**DG 16:0_24:0**

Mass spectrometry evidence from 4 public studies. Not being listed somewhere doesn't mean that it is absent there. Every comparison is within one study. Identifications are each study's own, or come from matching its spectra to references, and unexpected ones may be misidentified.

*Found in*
Abram cells (Canis lupus familiaris)  1 study
Angus cells (Canis lupus familiaris)  1 study
Bliley cells (Canis lupus familiaris)  1 study
C2 cells (Canis lupus familiaris)  1 study
CMT12 cells (Canis lupus familiaris)  1 study
CMT27 cells (Canis lupus familiaris)  1 study
CTAC cells (Canis lupus familiaris)  1 study
D17 cells (Canis lupus familiaris)  1 study
DH82 cells (Canis lupus familiaris)  1 study
Gracie cells (Canis lupus familiaris)  1 study
OS24 cells (Canis lupus familiaris)  1 study
OSA8 cells (Canis lupus familiaris)  1 study
Tyler1 cells (Canis lupus familiaris)  1 study
HEK293 cells (Homo sapiens)  1 study
22Rv1 cells (Homo sapiens)  1 study
adrenal gland (Mus musculus)  1 study
brain (Mus musculus)  1 study
brown adipose tissue (Mus musculus)  1 study
kidney (Mus musculus)  1 study
small intestine (Mus musculus)  1 study
CD8+ T cells (Mus musculus)  1 study

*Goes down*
activated OT-I CD8+ T cells from mice expanded in culture | phosphoethanolamine (1 day) vs control medium | 1.7-fold (n=5)
activated OT-I CD8+ T cells from mice expanded in culture | phosphoethanolamine (3 days) vs control medium | 3.9-fold (n=5)
activated OT-I CD8+ T cells from mice expanded in culture | phosphoethanolamine (5 days) vs control medium | 3.1-fold (n=5)